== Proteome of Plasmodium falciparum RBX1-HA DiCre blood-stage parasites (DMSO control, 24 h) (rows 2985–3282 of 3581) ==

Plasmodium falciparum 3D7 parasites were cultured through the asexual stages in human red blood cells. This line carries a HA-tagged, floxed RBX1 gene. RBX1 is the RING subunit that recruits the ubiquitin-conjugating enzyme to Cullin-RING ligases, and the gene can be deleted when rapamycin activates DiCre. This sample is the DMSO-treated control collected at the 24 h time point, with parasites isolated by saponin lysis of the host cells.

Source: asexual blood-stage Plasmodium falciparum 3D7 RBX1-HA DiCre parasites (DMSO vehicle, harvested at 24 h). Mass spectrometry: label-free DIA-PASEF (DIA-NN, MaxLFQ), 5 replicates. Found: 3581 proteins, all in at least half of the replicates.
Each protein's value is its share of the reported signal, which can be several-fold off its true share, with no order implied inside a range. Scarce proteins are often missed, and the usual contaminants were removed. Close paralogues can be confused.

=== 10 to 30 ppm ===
Ferredoxin, apicoplast (FD) [Q8IED5]; Guanylate cyclase alpha (GCalpha) [Q8IHY1]; NifU-like scaffold protein (NifU) [Q8I2T9]; Uncharacterized protein PF3D7_1409200 (PF14_0089) [Q8IM04]; S1 motif domain-containing protein (PF3D7_0107900) [Q8I262]; Heat shock protein 40, type II (PF3D7_0113700) [Q8I2E1]; Uncharacterized protein (PF3D7_0203200) [C6S3A8]; DNA repair protein RAD2, putative (PF3D7_0206000) [O96154]; Uncharacterized protein (PF3D7_0206500) [O96158]; Phosphatase (PF3D7_0208400) [O96171]; RNA polymerase Rpb7-like N-terminal domain-containing protein (PF3D7_0208700.1) [Q8I662]; Uncharacterized protein (PF3D7_0213300) [C6S3B6]; Rifin (PF3D7_0223100) [O96292].
CDGSH iron-sulfur domain-containing protein, putative (PF3D7_0302700) [Q9NDU7]; RBR-type E3 ubiquitin transferase (PF3D7_0303800) [O97226]; Uncharacterized protein (PF3D7_0308300) [O77324]; Aurora kinase (PF3D7_0309200) [O77328]; Mitochondrial carrier protein, putative (PF3D7_0407500) [C0H498]; Uncharacterized protein (PF3D7_0407700) [Q9U0K9]; Erythrocyte membrane-associated antigen (PF3D7_0422200) [Q8IFP4]; Large ribosomal subunit protein bL28c (PF3D7_0503000) [C0H4C3]; Uncharacterized protein (PF3D7_0512500) [Q8I3Y1]; GTP-binding protein, putative (PF3D7_0513400) [C0H4D6]; Translation initiation factor IF-2, chloroplastic (PF3D7_0516600) [Q8I3U2]; Zinc finger protein, putative (PF3D7_0517900) [C0H4E5]; mRNA-binding protein PUF1 (PF3D7_0518700) [Q8I3S3].
Uncharacterized protein (PF3D7_0521200) [C0H4F4]; Tetratricopeptide repeat protein, putative (PF3D7_0601600) [C6KSL8]; 50S ribosomal protein L19, chloroplastic (PF3D7_0610000) [C6KSU7]; Phosphatidylinositol N-acetylglucosaminyltransferase subunit GPI1 (PF3D7_0618900.1) [C6KT29]; Merozoite surface protein 10 (PF3D7_0620400) [C6KT44]; RNA helicase, putative (PF3D7_0705600) [C0H4K7]; Cytoskeleton associated protein, putative (PF3D7_0708000) [C0H4M2]; Uncharacterized protein (PF3D7_0710000) [Q8IBZ0]; Uncharacterized protein (PF3D7_0711200) [Q8IBX8]; Pfmc-2TM Maurer's cleft two transmembrane protein (PF3D7_0713100) [Q8IBW5]; Mitochondrial ribosomal protein S5, putative (PF3D7_0713600) [A0A146M1R1]; protein S-acyltransferase (PF3D7_0714300) [Q8IBV4]; Uncharacterized protein (PF3D7_0721200) [Q8IBN9].
DNA mismatch repair protein PMS1, putative (PF3D7_0726300) [Q8IBJ3]; Uncharacterized protein (PF3D7_0727700) [Q8IBI0]; Anaphase-promoting complex subunit 1, putative (PF3D7_0728100) [Q8IBH6]; IMP1-like protein, putative (PF3D7_0730400) [Q8IBF5]; Uncharacterized protein (PF3D7_0802900) [C0H4R2]; Zinc finger protein, putative (PF3D7_0804300) [Q8IAN9]; N-acetyltransferase, GNAT family, putative (PF3D7_0805400) [C0H4R5]; Uncharacterized protein (PF3D7_0806700) [A0A143ZVL6]; Uncharacterized protein (PF3D7_0806900) [A0A143ZWH7]; Uncharacterized protein (PF3D7_0809400) [Q8IAS9]; Selenoprotein (PF3D7_0815000) [C0Z3M4]; Uncharacterized protein (PF3D7_0817200) [Q8IB08]; Uncharacterized protein (PF3D7_0817600) [Q8IB11].
RAP domain-containing protein (PF3D7_0820400) [Q8IB39]; Large ribosomal subunit protein uL4m (PF3D7_0822000) [Q8IB54]; Uncharacterized protein (PF3D7_0824500) [Q8IB79]; Translation initiation factor IF-3 (PF3D7_0825200) [Q8IB86]; Uncharacterized protein (PF3D7_0915500) [Q8I2Z7]; Uncharacterized protein (PF3D7_0917800) [Q8I2X5]; RAP domain-containing protein (PF3D7_0921300) [Q8I2U0]; Uncharacterized protein (PF3D7_0921700) [Q8I2T6]; 3-oxoacyl-[acyl-carrier-protein] reductase (PF3D7_0922900) [Q8I2S7]; Proline--tRNA ligase, putative (PF3D7_0925300) [Q8I2Q5]; Uncharacterized protein (PF3D7_0929100) [Q8I2L9]; histidine--tRNA ligase (PF3D7_0934000) [Q8I2H8]; Plasmodium RESA N-terminal domain-containing protein (PF3D7_1001300) [Q8IK23].
Exported lipase 1 (PF3D7_1001400) [Q8IK22]; Uncharacterized protein (PF3D7_1004700) [Q8IJZ0]; methionine--tRNA ligase (PF3D7_1005000) [Q8I716]; UOS2 protein (PF3D7_1005900) [Q8IJY1]; Uncharacterized protein (PF3D7_1009300) [Q8IJV2]; Metalloprotease, putative (PF3D7_1009500) [Q8IJV0]; Uncharacterized protein (PF3D7_1018900) [Q8IJL3]; rRNA (Cytosine-C(5))-methyltransferase, putative (PF3D7_1020400) [Q8IJJ8]; Protein phosphatase inhibitor 3 (PF3D7_1031700) [Q8IJ88]; Merozoite surface protein 6 (PF3D7_1035500) [Q8IJ54]; Plasmodium RESA N-terminal domain-containing protein (PF3D7_1102900) [Q8IIX2]; Uncharacterized protein (PF3D7_1106500) [Q8IIT8]; Mitochondrial ribosomal protein L11, putative (PF3D7_1110600) [Q8IIQ5].
Peptidyl-prolyl cis-trans isomerase, putative (PF3D7_1111800) [Q8IIP5]; DNA mismatch repair protein MLH (PF3D7_1117800) [Q8IIJ0]; Heat shock factor-binding protein 1 (PF3D7_1120900) [Q8IIF8]; Tyrosine kinase-like protein (PF3D7_1121300) [Q8IIF4]; Leucine-rich repeat protein (PF3D7_1123200) [Q8IID1]; RAP protein, putative (PF3D7_1123600) [Q8IIC7]; Autophagy-related protein 23, putative (PF3D7_1126700) [Q8II97]; Uncharacterized protein (PF3D7_1134300) [Q8II21]; Zinc finger protein, putative (PF3D7_1134600) [Q8II18]; Uncharacterized protein (PF3D7_1136700.1) [Q8IHZ7]; P-loop containing nucleoside triphosphate hydrolase, putative (PF3D7_1140300) [Q8IHW2]; Phosphatidylinositol N-acetylglucosaminyltransferase subunit H, putative (PF3D7_1141400) [Q8IHV1]; Serine/threonine protein kinase, putative (PF3D7_1145200) [Q8IHR5].
Uncharacterized protein (PF3D7_1146200) [Q8IHQ6]; Stevor (PF3D7_1149900) [Q8IHM4]; TBCC domain-containing protein, putative (PF3D7_1203300) [Q8I612]; Holocytochrome c-type synthase (PF3D7_1203600) [Q8I609]; 50S ribosomal protein L1, apicoplast, putative (PF3D7_1210000) [Q8I5U9]; General transcription factor 3C polypeptide 5, putative (PF3D7_1210400) [Q8I5U5]; Uncharacterized protein PF3D7_1223600 (PF3D7_1223600) [Q8I5I1]; Large ribosomal subunit protein uL24c (PF3D7_1223900) [Q8I5H8]; Holocytochrome c-type synthase (PF3D7_1224600) [Q8I5H1]; RNA pseudouridylate synthase, putative (PF3D7_1228500) [Q8I5D3]; Uncharacterized protein (PF3D7_1228700) [Q8I5D1]; Uncharacterized protein (PF3D7_1229000) [Q8I5C8]; CWC16 domain-containing protein, putative (PF3D7_1232400) [Q8I598].
Protein FAM32A (PF3D7_1233100) [Q8I591]; Uncharacterized protein (PF3D7_1233400) [A0A144A1C7]; COPI associated protein, putative (PF3D7_1238000) [A0A144A0I2]; RNA-binding protein, putative (PF3D7_1244400) [Q8I4Y7]; Uncharacterized protein (PF3D7_1250900) [Q8I4S5]; Tripartite motif protein, putative (PF3D7_1307900) [Q8IEN6]; Myb-like domain-containing protein (PF3D7_1309800) [Q8IEL7]; GYF domain-containing protein, putative (PF3D7_1312100) [Q8IEK0]; Translation initiation factor IF-2, putative (PF3D7_1312400) [Q8IEJ7]; Vesicle transport protein (PF3D7_1321800) [Q8IE98]; BRCT domain-containing protein (PF3D7_1322300) [A0A5K1K8R9]; N-alpha-acetyltransferase 40 (PF3D7_1323300) [Q8IE83]; Uncharacterized protein (PF3D7_1325500) [A0A5K1K8U8].
Uncharacterized protein (PF3D7_1326600) [A0A5K1K8I1]; Uncharacterized protein (PF3D7_1327300) [A0A5K1K8E0]; Mitotic-spindle organizing protein 1, putative (PF3D7_1339800) [Q8IDT7]; Uncharacterized protein (PF3D7_1343100) [Q8IDQ8]; DNA repair protein RAD5, putative (PF3D7_1343400) [Q8IDQ5]; UDP-N-acetylglucosamine diphosphorylase (PF3D7_1343600) [Q8IDQ3]; Aminomethyltransferase, putative (PF3D7_1344000) [C0H5G8]; Ubiquitin-conjugating enzyme E2 (PF3D7_1345500) [Q8IDP1]; Uncharacterized protein (PF3D7_1347300) [A0A5K1K8X9]; Pre-mRNA-splicing factor SLU7 (PF3D7_1348200) [Q8IDL7]; N6-adenine-specific methylase, putative (PF3D7_1350700) [A0A5K1K930]; RNA polymerase II transcription factor B subunit 4, putative (PF3D7_1353500) [Q8IDG5]; Uncharacterized protein (PF3D7_1359700) [C0H5J3].
Uncharacterized protein (PF3D7_1362700) [C0H5K2]; Uncharacterized protein (PF3D7_1366000) [Q8ID49]; Zinc finger protein, putative (PF3D7_1402400) [Q8IM65]; RING zinc finger protein, putative (PF3D7_1405700) [Q8IM37]; Aldo-keto reductase, putative (PF3D7_1409100) [Q8IM05]; Zinc finger protein, putative (PF3D7_1415900) [Q8ILT7]; Uncharacterized protein (PF3D7_1421600) [Q8ILN4]; Uncharacterized protein (PF3D7_1422200) [Q8ILN0]; Uncharacterized protein (PF3D7_1422600) [Q8ILM7]; Mitochondrial ribosomal protein L17-2, putative (PF3D7_1431000) [Q8ILF5]; OST-HTH associated domain protein, putative (PF3D7_1431200) [Q8ILF3]; Rad4 beta-hairpin domain-containing protein (PF3D7_1432600) [Q8ILD6]; Signal peptidase complex subunit 1 (PF3D7_1433600) [Q8ILC7].
Basal complex protein BCP1 (PF3D7_1436200) [Q8ILA2]; Maspardin (PF3D7_1441600) [Q8IL54]; Mitochondrial inner membrane protease ATP23, putative (PF3D7_1441700) [Q8IL53]; Uncharacterized protein (PF3D7_1450200) [C6S3J2]; Uncharacterized protein (PF3D7_1453200) [Q8IKU5]; Gamma-tubulin complex component, putative (PF3D7_1453400) [Q8IKU4]; Uncharacterized protein (PF3D7_1462400) [Q8IKL0]; Plasmepsin IX (PMIX) [Q8ILG2]; Pentatricopeptide repeat-containing protein 1, apicoplast (PPR1) [Q8IM30]; Subtilisin-like protease 2 (SUB2) [Q8IHZ5].

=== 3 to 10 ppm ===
Ferredoxin--NADP reductase, apicoplast (FNR) [C6KT68]; 2-C-methyl-D-erythritol 2,4-cyclodiphosphate synthase, apicoplast (IspF) [P62368]; Metacaspase-3 (MCA3) [Q8ILT4]; Uncharacterized protein PF3D7_1404800 (PF14_0045) [Q8IM46]; Uncharacterized protein (PF3D7_0103500) [B9ZSI1]; ATP-dependent RNA helicase (PF3D7_0103600) [Q8I2A4]; RAP domain-containing protein (PF3D7_0104600) [B9ZSI2]; Elongation of fatty acids protein (PF3D7_0109300) [Q8I251]; dolichol kinase (PF3D7_0109850) [B9ZSI8]; mitogen-activated protein kinase kinase (PF3D7_0213400) [Q7YTF7]; RING-type E3 ubiquitin transferase (PF3D7_0215100) [Q8I660]; Plasmodium RESA N-terminal domain-containing protein (PF3D7_0219700) [O96272]; ABC transporter B family member 4, putative (PF3D7_0302600) [O77308]; E3 ubiquitin-protein ligase RBX1, putative (PF3D7_0319100) [O77367]; Uncharacterized protein (PF3D7_0323200) [O97300]; Rifin (PF3D7_0401600.2) [A0A143ZXC7].
Alpha/beta hydrolase, putative (PF3D7_0403800) [Q8I1Z1]; Ribosomal protein L25, putative (PF3D7_0406800) [Q8I1W3]; Sporozoite invasion-associated protein 1 (PF3D7_0408600) [Q9U0K0]; Uncharacterized protein (PF3D7_0409000) [Q9U0J6]; Uncharacterized protein (PF3D7_0414100) [Q8I1U6]; non-specific serine/threonine protein kinase (PF3D7_0500900) [Q8I491]; Uncharacterized protein (PF3D7_0502700) [C0H4C2]; ERCC4 domain-containing protein, putative (PF3D7_0509500) [Q8I409]; EKC/KEOPS complex subunit CGI121 (PF3D7_0511700) [Q8I3Y9]; aspartate--tRNA ligase (PF3D7_0514300) [Q8I3W4]; Rhomboid protease ROM9 (PF3D7_0515100) [Q8I3V7]; WD repeat-containing protein 26, putative (PF3D7_0518600) [Q8I3S4]; Ribosomal large subunit pseudouridylate synthase, putative (PF3D7_0521500) [Q8I3P7]; RAP domain-containing protein (PF3D7_0523700) [Q8I3M8]; Uncharacterized protein (PF3D7_0524100) [Q8I3M4]; Palmitoyltransferase (PF3D7_0528400) [Q8I3I3].
Heptatricopeptide repeat-containing protein, putative (PF3D7_0529700) [Q8I3H1]; Uncharacterized protein (PF3D7_0531300) [Q8I3F5]; Uncharacterized protein (PF3D7_0607900) [C6KSS7]; Tetratricopeptide repeat protein (PF3D7_0609900) [C6KSU6]; AP2 domain transcription factor, putative (PF3D7_0611200) [C6KSV7]; Uncharacterized protein (PF3D7_0619300) [C6KT33]; Uncharacterized protein (PF3D7_0619600) [C6KT36]; Uncharacterized protein (PF3D7_0626600) [C6KTA2]; Protein phosphatase PPM12, putative (PF3D7_0704800) [Q8IC22]; 50S ribosomal protein L1, mitochondrial, putative (PF3D7_0710900) [Q8IBY1]; Uncharacterized protein (PF3D7_0717200) [C0H4N2]; Uncharacterized protein (PF3D7_0725400) [Q8IBJ7]; RING zinc finger protein, putative (PF3D7_0728600) [Q8IBH2]; Lysine-specific histone demethylase, putative (PF3D7_0801900) [C0H4R0]; Protein FRA10AC1 (PF3D7_0805900) [A0A143ZVL3]; DNA helicase PSH3 (PF3D7_0807100) [Q8IAR1].
Mitochondrial carrier protein, putative (PF3D7_0811100) [Q8IAU6]; Uncharacterized protein (PF3D7_0813100) [Q8IAW6]; ABC transporter F family member 1 (PF3D7_0813700) [Q8IAX3]; GTP-binding protein Obg2, putative (PF3D7_0824300) [Q8IB77]; Uncharacterized protein (PF3D7_0826900) [C0H4Y1]; non-specific serine/threonine protein kinase (PF3D7_0902200) [C0H514]; Uncharacterized protein (PF3D7_0903600.1) [A0A143ZVB6]; Telomere length regulation protein conserved domain-containing protein (PF3D7_0907100) [Q8I380]; GINS complex subunit Psf3, putative (PF3D7_0914800) [Q8I304]; NudC domain-containing protein 1 (PF3D7_0920200) [Q8I2V1]; Serine/threonine-protein phosphatase (PF3D7_0925400) [Q8I2Q4]; Replication termination factor, putative (PF3D7_0926900) [Q8I2P0]; Heptatricopeptide repeat-containing protein, putative (PF3D7_0930100) [C0H575]; Pre-mRNA polyadenylation factor Fip1 domain-containing protein (PF3D7_0933900) [Q8I2H9]; Uncharacterized protein (PF3D7_0934200) [Q8I2H6]; Gametocyte development protein 1 (PF3D7_0935400) [Q8I2G6].
Uncharacterized protein (PF3D7_1004900) [Q8IJY8]; Protein GPR89, putative (PF3D7_1008500) [Q8IJV9]; Uncharacterized protein (PF3D7_1011500) [Q8IJT0]; tRNA pseudouridine(55) synthase (PF3D7_1018000) [Q8I715]; Uncharacterized protein (PF3D7_1021000) [Q8IJJ3]; HORMA domain protein, putative (PF3D7_1023400) [Q8IJH1]; Uncharacterized protein (PF3D7_1029100.1) [Q8IJB4]; Heptatricopeptide repeat and RAP domain-containing protein, putative (PF3D7_1029800) [Q8IJA7]; Uncharacterized protein (PF3D7_1036600.1) [Q8IJ42]; DEAD/DEAH box helicase, putative (PF3D7_1106600) [Q8IIT7]; ATPase, putative (PF3D7_1112600) [Q8IIN7]; Uncharacterized protein (PF3D7_1117900) [Q8III9]; Uncharacterized protein (PF3D7_1122000) [Q8IIE6]; Kelch domain-containing protein, putative (PF3D7_1125800) [Q8IIA6]; DnaJ protein, putative (PF3D7_1126300.1) [A0A143ZZE4]; LEM3/CDC50 family protein, putative (PF3D7_1133300) [Q8II31].
Uncharacterized protein (PF3D7_1134400) [Q8II20]; Uncharacterized protein (PF3D7_1147600) [Q8IHP5]; Cytidine deaminase, putative (PF3D7_1204600) [Q8I5Z9]; Uncharacterized protein (PF3D7_1204700) [Q8I5Z8]; RAP domain-containing protein (PF3D7_1207900) [A0A143ZZG4]; Amino acid transporter, putative (PF3D7_1208400) [Q8I5W4]; Uncharacterized protein (PF3D7_1210700) [Q8I5U2]; Histone-lysine N-methyltransferase, putative (PF3D7_1214200) [Q8I5R3]; Adrenodoxin-type ferredoxin, putative (PF3D7_1214600) [Q8I5R0]; Heptatricopeptide repeat-containing protein, putative (PF3D7_1221500) [Q8I5J8]; FbpA domain protein, putative (PF3D7_1221700) [Q8I5J6]; Uncharacterized protein (PF3D7_1224700) [Q8I5H0]; WD repeat-containing protein, putative (PF3D7_1231900) [Q8I5A2]; Uncharacterized protein (PF3D7_1233800) [Q8I584]; Protein-S-isoprenylcysteine O-methyltransferase (PF3D7_1236800) [Q8I555]; Uncharacterized protein (PF3D7_1236900) [Q8I554].
Bax inhibitor 1, putative (PF3D7_1248500) [Q8I4U9]; Methyltransferase, putative (PF3D7_1303100) [Q8IET4]; Uncharacterized protein (PF3D7_1303600) [Q8IES9]; AP2 domain transcription factor, putative (PF3D7_1305200) [Q8IER4]; Mitogen-activated protein kinase phosphatase 1, putative (PF3D7_1305500) [Q8IER0]; Uncharacterized protein (PF3D7_1308000) [C0H5A5]; Tyrosine recombinase (PF3D7_1308800) [C0H5A8]; Uncharacterized protein (PF3D7_1309000) [Q8IEM4]; rRNA methyltransferase 2, mitochondrial (PF3D7_1309600) [Q8IEL9]; ATP-dependent RNA helicase (PF3D7_1313400) [Q8IEH9]; Uncharacterized protein (PF3D7_1314400) [Q8IEH0]; Heptatricopeptide repeat-containing protein, putative (PF3D7_1315200) [C0H5B5]; Thioredoxin domain-containing protein (PF3D7_1318600) [C0H5C4]; Palmitoyltransferase (PF3D7_1322500) [Q8IE90]; Uncharacterized protein (PF3D7_1324600) [Q8IE71]; Mitochondrial fission 1 protein (PF3D7_1325600) [Q8IE63].
Uncharacterized protein (PF3D7_1328200) [A0A5K1K982]; CTLH domain-containing protein, putative (PF3D7_1330500) [Q8IE21]; DNA2/NAM7 helicase-like C-terminal domain-containing protein (PF3D7_1333900) [A0A5K1K9F2]; MSP7-like protein (PF3D7_1334300) [Q8IDY5]; Uncharacterized protein (PF3D7_1335800) [Q8IDX2]; Uncharacterized protein (PF3D7_1348900) [A0A5K1K8Y7]; Uncharacterized protein (PF3D7_1357600) [C0H5I6]; Uncharacterized protein (PF3D7_1366700) [Q8ID41]; Uncharacterized protein (PF3D7_1371500) [C0H5M5]; GTP-binding protein Obg1 (PF3D7_1411600) [A0A144A1B2]; Trigger factor C-terminal domain-containing protein (PF3D7_1427000) [Q8ILJ4]; Lipase, putative (PF3D7_1427100) [Q8ILJ3]; GTPase Era, putative (PF3D7_1435800) [Q8ILA6]; Potassium channel domain-containing protein (PF3D7_1436100) [Q8ILA3]; Zinc finger protein, putative (PF3D7_1440400) [Q8IL66]; Uncharacterized protein (PF3D7_1442700) [Q8IL44].
Elongation factor Ts, mitochondrial (PF3D7_1442800) [Q8IL43]; Uncharacterized protein (PF3D7_1444400) [Q8IL27]; Pyruvate dehydrogenase E1 component subunit beta (PF3D7_1446400) [Q8IL09]; Uncharacterized protein (PF3D7_1447100) [Q8IL01]; HSP20-like chaperone, putative (PF3D7_1448700) [Q8IKY6]; Uncharacterized protein (PF3D7_1449600) [Q8IKX9]; protein-tyrosine-phosphatase (PF3D7_1455100) [Q8IKS8]; Serine hydroxymethyltransferase (PF3D7_1456100) [Q8IKR8]; t-SNARE coiled-coil homology domain-containing protein (PF3D7_1456200) [Q8IKR7]; 50S ribosomal protein L22, apicoplast, putative (PF3D7_1467400) [Q8IKG3]; Ubiquitin-like protein ATG12 (PF3D7_1470000) [C6S3K2]; Mitochondrial ribosomal protein L20, putative (PF3D7_1474100) [Q8IK97]; Uncharacterized protein (PF3D7_1477200) [A0A144A5J7]; Plasmepsin X (PMX) [Q8IAS0]; Pentatricopeptide repeat-containing protein 2 (PPR2) [Q8I589]; Cysteine desulfuration protein SufE (SufE) [O96155].
Putative vacuolar protein sorting-associated protein 60 (VPS60) [Q8IL52].